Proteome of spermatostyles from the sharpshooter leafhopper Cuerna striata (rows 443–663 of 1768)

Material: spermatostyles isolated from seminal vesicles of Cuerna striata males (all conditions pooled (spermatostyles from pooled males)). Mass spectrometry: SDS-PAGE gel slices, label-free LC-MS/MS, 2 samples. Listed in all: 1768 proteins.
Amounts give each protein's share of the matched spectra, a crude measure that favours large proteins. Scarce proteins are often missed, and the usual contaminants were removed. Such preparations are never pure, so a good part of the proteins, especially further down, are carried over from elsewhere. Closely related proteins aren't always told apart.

gene	accession	description	amount (ppm)
g.31472	A0A1B6GSS6	Gelsolin-like domain-containing protein	500
g.34502	A0A1B6GHV6	T-complex protein 1 subunit epsilon	500
g.17238	A0A1B6F9S9	DJ-1/PfpI domain-containing protein	500
g.21321	A0A1B6GQM9	Heat shock protein 83	500
g.28101	A0A1B6GV47	Armadillo repeat-containing protein 6	500
g.12365	A0A1B6FJ99	Meiosis-specific nuclear structural protein 1	500
g.39572	A0A1B6FB09	aspartate transaminase	500
g.33786	A0A1B6GC75	Uncharacterized protein	500
g.25547	A0A1B6FC61	Uncharacterized protein	490
g.21769	A0A1B6EW77	NADP-dependent oxidoreductase domain-containing protein	490
g.37678	A0A1B6F2Y0	Uncharacterized protein	490
g.42094	A0A1B6GCU6	Isopropylmalate dehydrogenase-like domain-containing protein	490
g.6666	A0A1B6FSZ3	Dynein axonemal light chain 1	490
g.48835	A0A1B6G102	Dynein light chain	490
g.20184	A0A1B6FHW6	Sorbitol dehydrogenase	490
g.29344	A0A1B6GNU2	Transmembrane protein 69	490
g.16952	A0A1B6EK53	EF-hand domain-containing protein	490
g.23987	A0A1B6GVS0	glycerol-3-phosphate dehydrogenase (NAD(+))	490
g.27135	A0A1B6FJ08	Uncharacterized protein	480
g.12718	A0A1B6FYM2	NADH dehydrogenase [ubiquinone] 1 alpha subcomplex subunit 8	480
g.5123	A0A1B6FPG4	CASC1 C-terminal domain-containing protein	480
g.35650	A0A1B6EKI2	Alpha-carbonic anhydrase domain-containing protein	480
g.13429	A0A1B6G5U6	Uncharacterized protein	480
g.22984	A0A1B6GN70	Leucine-rich repeat-containing protein 34	480
g.23219	A0A1B6G9E7	Malate dehydrogenase	480
g.38217	A0A1B6GE72	Annexin	470
g.16936	A0A1B6GUQ3	Elongation factor 1-gamma	470
g.23114	A0A1B6H327	Proteasome subunit beta	470
g.39909	A0A1B6GRW8	Fumarylacetoacetase-like C-terminal domain-containing protein	470
g.38566	A0A1B6EUV7	Aspartate aminotransferase	470
g.17164	A0A1B6EYU3	PLAT domain-containing protein	470
g.27368	A0A1B6GV32	VWFA domain-containing protein	470
g.20053	A0A1B6GZ82	Medium-chain specific acyl-CoA dehydrogenase, mitochondrial	460
g.32106	A0A1B6G3E4	Uncharacterized protein	460
g.17887	A0A1B6GPL9	Malonyl-CoA decarboxylase C-terminal domain-containing protein	460
g.21895	A0A1B6GKB2	Calreticulin	460
g.41469	A0A1B6H0Z8	Ketoreductase domain-containing protein	460
g.35486	A0A1B6FSL4	Peptidase S1 domain-containing protein	460
g.21287	A0A1B6EZ87	NADH dehydrogenase [ubiquinone] 1 alpha subcomplex subunit 12	460
g.25228	A0A1B6GPN3	GH18 domain-containing protein	450
g.38487	A0A1B6H4T7	Enoyl reductase (ER) domain-containing protein	450
g.1091	A0A1B6H4M5	Histone H2B	450
g.11480	A0A1B6GM73	NADH dehydrogenase [ubiquinone] 1 alpha subcomplex subunit 13	450
g.10723	A0A1B6GT02	Sperm microtubule inner protein 1 C-terminal domain-containing protein	450
g.3040	A0A1B6EIU4	ADP/ATP translocase	450
g.23725	A0A1B6GER5	Proteasome subunit beta	450
g.23208	A0A1B6ENL3	Cyclic nucleotide-binding domain-containing protein	450
Q2TIG8	Q2TIG8	Cytochrome c oxidase subunit 1	450
g.13433	A0A1B6FN23	Uncharacterized protein	440
g.11591	A0A1B6FYP0	CHK kinase-like domain-containing protein	440
g.46429	A0A1B6GD24	Uncharacterized protein	440
g.38964	A0A1B6H1K1	Uncharacterized protein	440
g.22033	A0A1B6EXC8	Proteasome subunit beta	440
g.26113	A0A1B6GZT3	Uncharacterized protein	440
g.32845	A0A1B6FYX7	NAD(P)-binding domain-containing protein	430
g.20179	A0A1B6GAD7	Dynein regulatory complex subunit 4	430
g.32428	A0A1B6G5P4	Enolase	430
g.25111	A0A1B6FXH8	Uncharacterized protein	430
g.17533	A0A1B6GCQ6	CHCH domain-containing protein	430
g.30810	A0A1B6FNF3	GST N-terminal domain-containing protein	430
g.19533	A0A1B6FHA0	Cystathionine beta-synthase	430
g.30745	A0A1B6GU85	Uncharacterized protein	430
g.31917	A0A1B6EL27	glutathione transferase	430
g.17289	A0A1B6F8D8	AAA+ ATPase domain-containing protein	430
g.12606	A0A1B6EYQ7	Dynein regulatory complex subunit 7	430
g.27482	A0A1B6FN19	Cilia- and flagella-associated protein 61 N-terminal domain-containing protein	430
g.43786	A0A1B6FBW4	Uncharacterized protein	430
g.26036	A0A1B6FSQ0	Heat shock 70 kDa protein cognate 5	430
g.21253	A0A1B6H1I6	Enoyl reductase (ER) domain-containing protein	430
g.32599	A0A1B6FUN3	Fructose-1,6-bisphosphatase isozyme 2	430
g.39000	A0A1B6FSR3	Mitochondrial dicarboxylate carrier	430
g.31180	A0A1B6FM39	DUF4200 domain-containing protein	430
g.5341	A0A1B6EXA4	Uncharacterized protein	420
g.31097	A0A1B6GPX3	Phosphodiesterase	420
g.40272	A0A1B6EU53	Alpha-D-phosphohexomutase alpha/beta/alpha domain-containing protein	420
g.14572	A0A1B6EN85	NADH dehydrogenase [ubiquinone] 1 alpha subcomplex subunit 7	420
g.24574	A0A1B6F8A2	Vitellogenin domain-containing protein	420
g.17708	A0A1B6H485	Sulfhydryl oxidase	420
g.34394	A0A1B6F2A1	Electron transfer flavoprotein subunit alpha	420
g.31663	A0A1B6FQG1	Calponin-homology (CH) domain-containing protein	420
g.23216	A0A1B6F740	Cilia- and flagella-associated protein 45	420
g.2113	A0A1B6EJA3	SHSP domain-containing protein	420
g.30802	A0A1B6ETP9	GP-PDE domain-containing protein	420
g.15373	A0A1B6G181	Catalase core domain-containing protein	410
g.14212	A0A1B6F3Z7	Electron transfer flavoprotein subunit beta	410
g.20468	A0A1B6GXA0	4Fe-4S ferredoxin-type domain-containing protein	410
g.23961	A0A1B6FQT9	Cilia- and flagella-associated protein 44	410
g.11471	A0A1B6EPI9	Uncharacterized protein	410
g.33639	A0A1B6H0Q8	Methanethiol oxidase	410
g.12729	A0A1B6ESR5	Condensin complex subunit 1 C-terminal domain-containing protein	410
g.25911	A0A1B6H198	ATP synthase F(1) complex subunit delta, mitochondrial	400
g.11912	A0A1B6F2F1	Eukaryotic initiation factor 4A	400
g.35130	A0A1B6GZG4	FAD-binding PCMH-type domain-containing protein	400
g.25621	A0A1B6FY74	Isopropylmalate dehydrogenase-like domain-containing protein	400
g.35921	A0A1B6FBF4	Uncharacterized protein	400
g.17393	A0A1B6EL82	Serine/threonine-protein phosphatase 2A activator	400
g.11296	A0A1B6FRZ1	Cytochrome b5 domain-containing protein 1	400
g.25337	A0A1B6GG72	Proteasome subunit beta	400
g.8452	A0A1B6FKW1	Outer dense fiber protein 3	400
g.38888	A0A1B6ENU2	SAM-dependent MTase RsmB/NOP-type domain-containing protein	390
g.33672	A0A1B6EQ30	Uncharacterized protein	390
g.29663	A0A1B6FAT7	Cilia- and flagella-associated protein 91	390
g.12334	A0A1B6F3E5	AAA+ ATPase domain-containing protein	390
g.5526	A0A1B6EQR0	Proteasome subunit beta	390
g.25368	A0A1B6EQF5	Uncharacterized protein	390
g.12364	A0A1B6FLJ1	Meiosis-specific nuclear structural protein 1	380
g.21443	A0A1B6GU52	Uncharacterized protein	380
g.33210	A0A1B6EZ10	Thiolase N-terminal domain-containing protein	380
g.40488	A0A1B6G827	Hemocyanin C-terminal domain-containing protein	380
g.28382	A0A1B6G3T1	GST C-terminal domain-containing protein	380
g.28396	A0A1B6GRW2	Abnormal spindle-like microcephaly-associated protein ASH domain-containing protein	380
g.2611	A0A1B6FCD8	Peptidase M41 FtsH extracellular domain-containing protein	380
g.23099	A0A1B6FLE3	Glutamine synthetase	380
g.27778	A0A1B6EQM4	Enoyl-CoA delta isomerase 1, mitochondrial	380
g.28193	A0A1B6G241	Rieske domain-containing protein	380
g.23180	A0A1B6G3L0	Vps16 N-terminal domain-containing protein	380
g.14850	A0A1B6EZH5	Malate dehydrogenase	380
g.26297	A0A1B6GYP9	PLAT domain-containing protein	380
g.34514	A0A1B6FBX2	6-phosphofructokinase	380
g.39783	A0A1B6EYR4	Enoyl reductase (ER) domain-containing protein	370
g.32888	A0A1B6ETM9	Peptidase S9A N-terminal domain-containing protein	370
g.13671	A0A1B6GAG9	Uncharacterized protein	370
g.29960	A0A1B6GD36	Armadillo repeat-containing domain-containing protein	370
g.39573	A0A1B6EL05	aspartate transaminase	370
g.30813	A0A1B6FUP7	Uncharacterized protein	370
g.42336	A0A1B6GVU7	Alpha-carbonic anhydrase domain-containing protein	370
g.10313	A0A1B6GVE2	NADH dehydrogenase [ubiquinone] iron-sulfur protein 4, mitochondrial	370
g.23220	A0A1B6FSY4	Malate dehydrogenase	370
g.26816	A0A1B6FYV5	Uncharacterized protein	370
g.33268	A0A1B6EU66	Malate dehydrogenase	370
g.24196	A0A1B6ELI4	Uncharacterized protein	370
g.28539	A0A1B6EPW4	glutathione transferase	370
g.11563	A0A1B6FFU9	Ras-related protein Rab-1A	370
g.37404	A0A1B6FCP5	non-specific serine/threonine protein kinase	360
g.24689	A0A1B6G9A8	DhaK domain-containing protein	360
g.39763	A0A1B6EQ31	succinate dehydrogenase	360
g.21123	A0A1B6GPG5	Cilia- and flagella-associated protein 126	360
g.16674	A0A1B6GYV9	c-Myc-binding protein	360
g.6044	A0A1B6GKF2	Uncharacterized protein	360
g.37313	A0A1B6F0F5	2-oxoglutarate dehydrogenase complex component E1	360
g.38645	A0A1B6EM51	Carbonic anhydrase	360
g.29993	A0A1B6GJK3	Fatty acid-binding protein, muscle	360
g.23178	A0A1B6H368	Autophagy-related protein 16 domain-containing protein	350
g.19950	A0A1B6F1Q0	Uncharacterized protein	350
g.31975	A0A1B6GAA7	Uncharacterized protein	350
g.19007	A0A1B6EJU9	Peptidase M20 dimerisation domain-containing protein	350
g.19593	A0A1B6F2H9	V-type proton ATPase subunit E	350
g.26351	A0A1B6GVW1	palmitoyl-protein hydrolase	350
g.30725	A0A1B6GWI6	Cystatin domain-containing protein	350
A0A1B6GFE3	A0A1B6GFE3	Glutathione peroxidase	350
g.41821	A0A1B6ERN5	Glycoside hydrolase family 38 central domain-containing protein	350
g.37231	A0A1B6GU91	SCP domain-containing protein	350
g.25618	A0A1B6FWL3	Isopropylmalate dehydrogenase-like domain-containing protein	350
g.27049	A0A1B6F373	Phosphatidylcholine transfer protein	350
g.15686	A0A1B6GLH0	Uncharacterized protein	350
g.25800	A0A1B6FFT3	Aldehyde dehydrogenase domain-containing protein	350
g.7601	A0A1B6F892	Chaperone DnaJ C-terminal domain-containing protein	350
g.36593	A0A1B6EJZ7	Dynein heavy chain linker domain-containing protein	350
g.37843	A0A1B6GJ14	Uncharacterized protein	350
g.10894	A0A1B6F130	Arginase	350
g.13080	A0A1B6FHX8	Nucleoside diphosphate kinase-like domain-containing protein	350
g.30974	A0A1B6H3A7	Paramyosin	350
g.35116	A0A1B6EW45	Cytosol aminopeptidase domain-containing protein	340
g.13287	A0A1B6GE75	Peptidase S1 domain-containing protein	340
g.26130	A0A1B6GZ17	Thiolase N-terminal domain-containing protein	340
g.7585	A0A1B6G6W9	NADH dehydrogenase [ubiquinone] 1 beta subcomplex subunit 7	340
g.21576	A0A1B6G4I8	Uncharacterized protein	340
g.20160	A0A1B6FG75	Citramalyl-CoA lyase, mitochondrial	340
g.40487	A0A1B6GPL6	Hemocyanin C-terminal domain-containing protein	340
g.19943	A0A1B6GVF8	Polycystin domain-containing protein	340
g.7418	A0A1B6GGH0	Uncharacterized protein	330
g.16869	A0A1B6H2M2	Uncharacterized protein	330
g.17506	A0A1B6FG54	Lipocalin/cytosolic fatty-acid binding domain-containing protein	330
g.8355	A0A1B6EU18	Heat shock 70 kDa protein cognate 4	330
g.13296	A0A1B6H1L4	Peptidase M13 N-terminal domain-containing protein	330
g.33659	A0A1B6F030	Uncharacterized protein	330
g.20466	A0A1B6F4J5	Uncharacterized protein	330
g.18493	A0A1B6GD19	Serpin domain-containing protein	330
g.38089	A0A1B6G8I5	Fatty acid synthase	330
g.39395	A0A1B6FIJ1	Clathrin heavy chain	330
g.41784	A0A1B6GWD3	Alpha-1,4 glucan phosphorylase	330
g.37783	A0A1B6FTY4	Serpin domain-containing protein	330
g.34572	A0A1B6GA07	Glucose-6-phosphate isomerase	330
g.29733	A0A1B6F8K3	Piwi domain-containing protein	330
g.14645	A0A1B6FET8	Tubulin beta-1 chain	330
g.8227	A0A1B6GS17	Small ribosomal subunit protein eS4	330
g.25382	A0A1B6EX40	carbonyl reductase (NADPH)	330
g.11475	A0A1B6G8X8	Uncharacterized protein	320
g.25620	A0A1B6G1U0	Uncharacterized protein	320
g.15774	A0A1B6GX32	Dynein axonemal assembly factor 1 homolog	320
g.23221	A0A1B6G8U9	Malate dehydrogenase	320
g.16398	A0A1B6GS89	Leucine-rich repeat-containing protein 51	320
g.9919	A0A1B6GY04	MD-2-related lipid-recognition domain-containing protein	320
g.38084	A0A1B6FRX1	Fatty acid synthase	320
g.10451	A0A1B6FTZ8	EDR1/CTR1/ARMC3-like peptidase-like domain-containing protein	320
g.39270	A0A1B6EHZ4	Heat shock 70 kDa protein cognate 4	320
g.4972	A0A1B6FLB9	Uncharacterized protein	320
g.19243	A0A1B6ETV5	NAD-dependent epimerase/dehydratase domain-containing protein	320
g.13611	A0A1B6EXG4	Major facilitator superfamily (MFS) profile domain-containing protein	310
g.22401	A0A1B6ERD4	Tubulin beta chain	310
g.20186	A0A1B6GPD2	Sorbitol dehydrogenase	310
g.17425	A0A1B6ETZ1	Thioesterase domain-containing protein	310
g.38216	A0A1B6FDS3	Glutathione transferase	310
g.10888	A0A1B6F143	Dihydropteridine reductase	310
g.37780	A0A1B6G9Y1	Serpin domain-containing protein	310
g.27466	A0A1B6G2C8	Uncharacterized protein	310
g.20111	A0A1B6F6A7	AAA+ ATPase domain-containing protein	310
g.12999	A0A1B6FQZ5	NADH dehydrogenase [ubiquinone] 1 subunit C2	310
coq3	A0A1B6FXD2	Ubiquinone biosynthesis O-methyltransferase, mitochondrial	310
g.38568	A0A1B6ELQ9	Aspartate aminotransferase, mitochondrial	310
g.14591	A0A1B6GJA4	SCP domain-containing protein	310
g.26268	A0A1B6EI28	Uncharacterized protein	310
g.30992	A0A1B6GH00	Uncharacterized protein	300
g.32372	A0A1B6FVD6	acylaminoacyl-peptidase	300
g.18698	A0A1B6H3R3	NADP-dependent oxidoreductase domain-containing protein	300
g.26507	A0A1B6GQQ0	Mitochondrial carnitine/acylcarnitine carrier protein	300
g.24034	A0A1B6ETI4	Uncharacterized protein	300
g.34683	A0A1B6FD11	V-type proton ATPase subunit D	300
g.16181	A0A1B6F5T8	RRM domain-containing protein	300
g.15390	A0A1B6FH32	SHSP domain-containing protein	300
g.39086	A0A1B6EWL7	Dipeptidyl peptidase 3	300